MAPK8IP3 – mitogen-activated protein kinase 8 interacting protein 3, Sus scrofa

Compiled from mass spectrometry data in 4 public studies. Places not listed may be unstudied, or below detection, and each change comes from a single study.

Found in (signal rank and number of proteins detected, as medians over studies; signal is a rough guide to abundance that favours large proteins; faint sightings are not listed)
• pituitary gland  #1700 of 6400 (1 study)
• cerebral cortex  #1600 of 4600 (1 study)
• caudate nucleus  #2000 of 5100 (1 study)
• left atrium  #3000 of 5200 (1 study)
• longissimus dorsi muscle  #3000 of 5100 (1 study)
• right ventricle  #3000 of 5000 (1 study)
• left ventricle  #3000 of 5000 (1 study)
• right atrium  #3100 of 5200 (1 study)

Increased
• 6 months vs 0 months old, small-body Lijiang pigs [longissimus dorsi muscle of small-body Lijiang pigs]: 2.4× (n=3)